**Homo sapiens SAMD12 Sterile alpha motif domain-containing protein 12**

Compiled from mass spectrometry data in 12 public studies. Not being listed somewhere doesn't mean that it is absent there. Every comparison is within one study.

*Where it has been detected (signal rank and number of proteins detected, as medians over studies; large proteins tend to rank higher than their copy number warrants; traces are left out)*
- mammary xenograft tumor (Homo sapiens with Mus musculus): rank 4100 of 8300 (1 study)
- lung: rank 4400 of 7800 (2 studies, 1700 to 7000)
- HCT116 cells: rank 6100 of 9700 (2 studies, 5200 to 7000)
- NCI-H660 cells: rank 6500 of 9500 (1 study)

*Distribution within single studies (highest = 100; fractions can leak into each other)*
- pleura cancer cell lines 100, thyroid cancer cells 41, ovary cancer cell lines 28, bone cancer cell lines 13
- HCC70 cells 100, HCC1954 cells 84, SK-BR-3 cells 68, HCC1937 cells 64, down to HCC1569 cells 26
- HCC1937 cells 100, MDA-MB-468 cells 47, MDA-MB-231 cells 42, SUM185PE cells 41, down to BT-549 cells 29

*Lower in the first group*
- covalent PIN1 inhibitor CL41 vs DMSO — cultured human cells — 1.4x (n=2)
- covalent PIN1 inhibitor CL71 vs DMSO — cultured human cells — 1.3x (n=2)
- large cell neuroendocrine carcinoma vs adenocarcinoma — early-stage non-small cell lung cancer tumours — 1.5x (n=10)

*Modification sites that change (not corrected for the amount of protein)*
- S147 phosphorylation (H0Y632): cisplatin for 24 h vs untreated, V5-CT45 cells — human OVCAR5 ovarian cancer cells — 1.7x lower (n=4)